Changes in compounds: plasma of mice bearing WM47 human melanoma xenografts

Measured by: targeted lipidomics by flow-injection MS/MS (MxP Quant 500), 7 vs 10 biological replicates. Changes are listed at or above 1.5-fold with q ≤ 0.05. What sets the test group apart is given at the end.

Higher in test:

| name | factor | same direction in | q |
| --- | --- | --- | --- |
| TG 16:0_28:1 | 9× | 7/7 | 0.0002 |
| TG 18:1_26:0 | 8.9× | 7/7 | 0.0002 |
| TG 18:0_30:1 | 8.5× | 7/7 | 5e-05 |
| TG 14:0_34:0 | 8.5× | 7/7 | 3e-05 |
| TG 18:0_30:0 | 8.1× | 7/7 | 2e-05 |
| TG 18:1_28:1 | 8.1× | 7/7 | 0.0001 |
| TG 18:0_32:1 | 7.9× | 7/7 | 2e-05 |
| TG 18:0_32:0 | 7.5× | 7/7 | 2e-05 |
| TG 18:1_30:0 | 7.5× | 7/7 | 5e-05 |
| TG 14:0_34:1 | 7× | 7/7 | 6e-05 |
| TG 14:0_35:1 | 6.9× | 7/7 | 2e-05 |
| TG 16:0_32:0 | 6.7× | 7/7 | 0.0001 |
| TG 16:0_34:0 | 6.5× | 7/7 | 9e-05 |
| TG 18:0_32:2 | 6.5× | 7/7 | 0.0001 |
| TG 14:0_36:1 | 6.1× | 7/7 | 2e-05 |
| TG 18:2_28:0 | 5.9× | 7/7 | 0.002 |
| TG 18:1_30:1 | 5.7× | 7/7 | 8e-05 |
| TG 18:3_30:0 | 5.4× | 7/7 | 0.005 |
| TG 18:1_32:0 | 5.3× | 7/7 | 7e-05 |
| TG 17:1_34:3 | 5× | 7/7 | 0.002 |
| TG 18:2_30:0 | 5× | 7/7 | 0.0006 |
| TG 17:2_34:3 | 4.9× | 7/7 | 0.0001 |
| TG 16:0_32:1 | 4.9× | 7/7 | 0.0001 |
| TG 18:1_30:2 | 4.6× | 7/7 | 0.0005 |
| TG 14:0_32:2 | 4.5× | 7/7 | 0.0004 |
| SM 18:1;O2/16:1;O | 4.4× | 7/7 | 6e-11 |
| TG 16:0_34:1 | 4.3× | 7/7 | 0.0002 |
| TG 18:1_32:3 | 4.3× | 7/7 | 0.0005 |
| TG 16:1_28:0 | 4.2× | 7/7 | 5e-05 |
| TG 20:5_34:0 | 4.2× | 7/7 | 0.01 |
| TG 16:0_32:3 | 4.2× | 7/7 | 0.02 |
| TG 17:1_36:4 | 4.2× | 7/7 | 0.0001 |
| TG 18:1_33:0 | 4.2× | 7/7 | 6e-05 |
| TG 16:0_30:2 | 4.1× | 7/7 | 0.002 |
| SM 18:1;O2/18:0 | 4× | 7/7 | 9e-11 |
| TG 18:3_32:0 | 4× | 7/7 | 0.002 |
| TG 14:0_34:2 | 4× | 7/7 | 0.0005 |
| TG 18:0_34:2 | 4× | 7/7 | 0.0001 |
| TG 16:1_34:0 | 4× | 7/7 | 0.0003 |
| TG 17:1_38:6 | 4× | 7/7 | 0.0001 |
| TG 18:3_34:0 | 3.9× | 7/7 | 0.001 |
| TG 17:1_32:1 | 3.9× | 7/7 | 0.0001 |
| TG 18:2_30:1 | 3.9× | 7/7 | 0.001 |
| TG 18:0_36:2 | 3.9× | 7/7 | 6e-06 |
| SM 18:1;O2/14:1;O | 3.8× | 7/7 | 2e-09 |
| TG 14:0_36:2 | 3.7× | 7/7 | 0.0002 |
| TG 14:0_35:2 | 3.7× | 7/7 | 0.0007 |
| TG 17:0_32:1 | 3.7× | 7/7 | 6e-05 |
| TG 16:1_32:0 | 3.6× | 7/7 | 0.0002 |
| TG 18:0_34:3 | 3.5× | 7/7 | 0.0006 |
| Cer 18:1;O2/18:0 | 3.4× | 7/7 | 2e-05 |
| TG 16:0_35:1 | 3.4× | 7/7 | 0.0001 |
| TG 20:4_36:5 | 3.4× | 7/7 | 0.008 |
| TG 18:0_36:3 | 3.3× | 7/7 | 9e-05 |
| TG 14:0_36:3 | 3.3× | 7/7 | 0.002 |
| TG 18:2_32:0 | 3.2× | 7/7 | 0.001 |
| TG 16:0_32:2 | 3.2× | 7/7 | 0.003 |
| TG 17:2_36:3 | 3.2× | 7/7 | 0.0002 |
| TG 18:3_32:1 | 3.1× | 7/7 | 0.009 |
| TG 18:1_32:2 | 3.1× | 7/7 | 0.001 |
| TG 16:0_33:1 | 3.1× | 7/7 | 0.0002 |
| TG 18:1_31:0 | 3.1× | 7/7 | 0.0001 |
| TG 14:0_36:4 | 3× | 7/7 | 0.004 |
| TG 18:1_36:1 | 3× | 7/7 | 3e-05 |
| TG 18:1_32:1 | 3× | 7/7 | 0.0008 |
| TG 20:5_36:3 | 3× | 7/7 | 0.0003 |
| CE 18:3 | 2.9× | 7/7 | 1e-05 |
| TG 18:2_34:0 | 2.9× | 7/7 | 0.0008 |
| LPC 28:1 | 2.9× | 7/7 | 9e-05 |
| TG 17:1_36:5 | 2.9× | 7/7 | 8e-05 |
| TG 18:3_38:5 | 2.9× | 7/7 | 3e-05 |
| TG 17:1_34:1 | 2.9× | 7/7 | 0.0009 |
| SM 18:1;O2/18:1 | 2.8× | 7/7 | 1e-08 |
| TG 17:1_38:5 | 2.8× | 7/7 | 7e-06 |
| TG 17:0_34:1 | 2.8× | 7/7 | 6e-05 |
| TG 20:2_32:0 | 2.8× | 7/7 | 0.0003 |
| CE 18:2 | 2.8× | 7/7 | 6e-07 |
| PC 28:1 | 2.7× | 7/7 | 2e-07 |
| TG 18:1_36:0 | 2.7× | 7/7 | 1e-05 |
| TG 18:1_33:1 | 2.7× | 7/7 | 0.0006 |
| TG 16:1_36:1 | 2.5× | 7/7 | 0.0003 |
| CE 20:5 | 2.5× | 7/7 | 2e-06 |
| TG 18:0_36:4 | 2.5× | 7/7 | 0.001 |
| TG 18:3_36:1 | 2.5× | 7/7 | 0.0005 |
| TG 18:2_36:1 | 2.5× | 7/7 | 0.0003 |
| HexCer 18:1;O2/18:1 | 2.5× | 7/7 | 0.002 |
| TG 18:2_32:1 | 2.5× | 7/7 | 0.008 |
| TG 16:1_32:1 | 2.4× | 7/7 | 0.001 |
| TG 22:4_32:0 | 2.4× | 7/7 | 0.009 |
| TG 20:4_32:0 | 2.4× | 7/7 | 0.006 |
| TG 20:4_30:0 | 2.4× | 7/7 | 0.02 |
| PC O-34:3 | 2.4× | 7/7 | 1e-06 |
| TG 18:2_32:2 | 2.4× | 7/7 | 0.009 |
| TG 18:2_36:0 | 2.4× | 7/7 | 0.0006 |
| TG 18:0_36:5 | 2.4× | 7/7 | 0.0002 |
| TG 20:2_32:1 | 2.3× | 7/7 | 0.005 |
| TG 16:0_34:4 | 2.3× | 7/7 | 0.02 |
| PC 32:3 | 2.3× | 7/7 | 3e-06 |
| TG 16:0_35:2 | 2.2× | 7/7 | 0.005 |
| TG 17:2_36:2 | 2.2× | 7/7 | 0.002 |
| TG 17:0_34:2 | 2.2× | 7/7 | 0.0002 |
| LPC 28:0 | 2.2× | 7/7 | 0.001 |
| TG 16:0_34:2 | 2.2× | 7/7 | 0.01 |
| SM 18:1;O2/16:0 | 2.2× | 7/7 | 6e-09 |
| TG 18:3_34:1 | 2.2× | 7/7 | 0.008 |
| PC 36:2 | 2.2× | 7/7 | 2e-07 |
| PC O-30:2 | 2.2× | 7/7 | 5e-05 |
| TG 18:0_38:6 | 2.1× | 7/7 | 0.0002 |
| PC O-36:2 | 2.1× | 7/7 | 7e-06 |
| PC O-36:5 | 2.1× | 7/7 | 1e-06 |
| TG 18:1_35:2 | 2.1× | 7/7 | 0.0008 |
| PC O-32:2 | 2.1× | 7/7 | 5e-06 |
| TG 17:2_36:4 | 2.1× | 7/7 | 0.005 |
| TG 14:0_38:5 | 2.1× | 7/7 | 0.001 |
| TG 17:1_34:2 | 2.1× | 7/7 | 0.007 |
| SM 18:1;O2/26:0 | 2.1× | 7/7 | 3e-06 |
| TG 18:2_33:0 | 2× | 7/7 | 0.002 |
| TG 20:5_34:1 | 2× | 7/7 | 0.008 |
| PC 24:0 | 2× | 7/7 | 0.0008 |
| PC 34:2 | 2× | 7/7 | 5e-06 |
| TG 20:5_34:2 | 2× | 7/7 | 0.01 |
| TG 18:1_36:6 | 2× | 7/7 | 0.003 |
| PC 36:5 | 2× | 7/7 | 2e-05 |
| TG 20:3_36:5 | 2× | 7/7 | 8e-05 |
| TG 16:1_32:2 | 2× | 7/7 | 0.003 |
| TG 17:0_36:4 | 2× | 7/7 | 0.002 |
| TG 18:3_36:2 | 2× | 7/7 | 0.004 |
| LPC 26:1 | 2× | 7/7 | 0.004 |
| TG 16:0_35:3 | 2× | 7/7 | 0.03 |
| TG 17:1_36:3 | 2× | 7/7 | 0.005 |
| TG 20:5_36:2 | 1.9× | 7/7 | 0.001 |
| PC 36:1 | 1.9× | 7/7 | 9e-08 |
| CE 20:4 | 1.9× | 7/7 | 6e-05 |
| TG 17:2_34:2 | 1.9× | 7/7 | 0.01 |
| TG 18:0_38:7 | 1.9× | 7/7 | 6e-05 |
| PC O-42:4 | 1.9× | 7/7 | 0.0001 |
| TG 18:1_34:1 | 1.9× | 7/7 | 0.007 |
| TG 22:6_32:0 | 1.9× | 7/7 | 0.005 |
| TG 16:1_36:5 | 1.9× | 7/7 | 0.03 |
| SM 18:1;O2/16:1 | 1.9× | 7/7 | 2e-06 |
| TG 18:2_35:2 | 1.9× | 7/7 | 0.007 |
| TG 18:2_35:1 | 1.9× | 7/7 | 0.004 |
| PC 38:4 | 1.8× | 7/7 | 2e-05 |
| TG 16:0_33:2 | 1.8× | 7/7 | 0.006 |
| TG 20:3_32:0 | 1.8× | 7/7 | 0.02 |
| TG 18:1_35:3 | 1.8× | 7/7 | 0.006 |
| TG 18:1_36:5 | 1.8× | 7/7 | 0.001 |
| TG 18:1_34:4 | 1.8× | 7/7 | 0.006 |
| TG 17:0_36:3 | 1.8× | 7/7 | 0.002 |
| TG 18:2_36:2 | 1.8× | 7/7 | 0.005 |
| TG 18:3_36:3 | 1.8× | 7/7 | 0.008 |
| TG 20:4_34:0 | 1.8× | 7/7 | 0.008 |
| PC O-36:3 | 1.8× | 7/7 | 5e-05 |
| TG 18:2_34:1 | 1.8× | 7/7 | 0.03 |
| PC 36:4 | 1.8× | 7/7 | 8e-05 |
| TG 16:0_36:6 | 1.8× | 7/7 | 0.002 |
| PC O-36:0 | 1.8× | 7/7 | 5e-06 |
| TG 18:2_33:1 | 1.8× | 7/7 | 0.009 |
| PC O-38:5 | 1.8× | 7/7 | 2e-05 |
| TG 18:1_33:2 | 1.8× | 7/7 | 0.008 |
| TG 18:2_36:4 | 1.8× | 7/7 | 0.02 |
| PC 38:0 | 1.8× | 7/7 | 2e-05 |
| LPC 26:0 | 1.7× | 7/7 | 0.01 |
| LPC 18:2 | 1.7× | 7/7 | 5e-05 |
| TG 17:0_34:3 | 1.7× | 7/7 | 0.009 |
| TG 18:1_36:4 | 1.7× | 7/7 | 0.007 |
| TG 18:2_36:3 | 1.7× | 7/7 | 0.01 |
| TG 18:1_36:2 | 1.7× | 7/7 | 0.004 |
| PC O-34:2 | 1.7× | 7/7 | 5e-05 |
| TG 18:3_38:6 | 1.7× | 7/7 | 0.009 |
| TG 18:1_36:3 | 1.7× | 7/7 | 0.006 |
| TG 18:1_34:3 | 1.7× | 7/7 | 0.02 |
| TG 17:2_38:6 | 1.7× | 7/7 | 0.006 |
| PC O-38:4 | 1.6× | 7/7 | 0.0002 |
| TG 20:0_34:1 | 1.6× | 7/7 | 0.01 |
| PC 42:1 | 1.6× | 7/7 | 0.0003 |
| SM 18:1;O2/26:1 | 1.6× | 7/7 | 0.0001 |
| PC 42:2 | 1.6× | 7/7 | 0.0002 |
| TG 17:2_38:5 | 1.6× | 7/7 | 0.003 |
| PC 40:6 | 1.6× | 7/7 | 3e-05 |
| SM 18:1;O2/24:1;O | 1.6× | 7/7 | 7e-05 |
| TG 18:1_33:3 | 1.6× | 7/7 | 0.05 |
| PC 40:2 | 1.6× | 7/7 | 0.0003 |
| TG 16:1_34:1 | 1.6× | 7/7 | 0.03 |
| TG 20:1_30:1 | 1.6× | 7/7 | 0.04 |
| TG 18:3_34:2 | 1.6× | 7/7 | 0.03 |
| TG 18:1_38:7 | 1.6× | 7/7 | 0.002 |
| LPC 24:0 | 1.6× | 7/7 | 0.002 |
| TG 18:1_34:2 | 1.6× | 6/7 | 0.04 |
| TG 14:0_38:4 | 1.6× | 7/7 | 0.03 |
| PC O-38:6 | 1.6× | 7/7 | 5e-05 |
| PC O-36:4 | 1.5× | 7/7 | 9e-05 |
| Cer 18:1;O2/16:0 | 1.5× | 7/7 | 0.005 |
| PC 36:3 | 1.5× | 7/7 | 0.0002 |
| TG 20:0_32:3 | 1.5× | 7/7 | 0.05 |
| TG 18:2_35:3 | 1.5× | 7/7 | 0.05 |
| TG 16:0_38:1 | 1.5× | 7/7 | 0.03 |
| PC 34:3 | 1.5× | 7/7 | 0.003 |
| PC O-40:1 | 1.5× | 7/7 | 0.002 |

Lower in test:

| name | factor | same direction in | q |
| --- | --- | --- | --- |
| Hex2Cer 18:1;O2/24:1 | 3.3× | 6/7 | 0.04 |
| HexCer 18:1;O2/20:0 | 2.9× | 7/7 | 0.0006 |
| HexCer 18:1;O2/22:0 | 2.4× | 7/7 | 5e-05 |
| LPC 16:1 | 2.1× | 7/7 | 7e-07 |
| HexCer 18:1;O2/23:0 | 2.1× | 7/7 | 0.002 |
| HexCer 18:1;O2/24:1 | 2.1× | 7/7 | 0.0005 |
| Cer 18:1;O2/24:1 | 1.6× | 7/7 | 0.007 |
| CE 16:1 | 1.6× | 7/7 | 0.0004 |
| HexCer 18:1;O2/16:0 | 1.5× | 7/7 | 0.006 |

The comparison: long-chain triglyceride ketogenic diet vs control diet. Mice carrying xenografts of the BRAF-mutant human melanoma line WM47 were fed a control diet or a ketogenic diet based on long-chain triglycerides, very high in fat and nearly free of carbohydrate. Plasma lipids were measured with a targeted triple-quadrupole kit.

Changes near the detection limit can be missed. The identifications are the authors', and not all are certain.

Triglycerides with largely saturated chains, such as TG 16:0_28:1, TG 18:0_30:1 and TG 14:0_34:0, rise most. The hydroxylated SM 18:1;O2/16:1;O and Cer 18:1;O2/18:0 also rise, more modestly. Hexosylceramides fall across several chain lengths, as do LPC 16:1 and CE 16:1.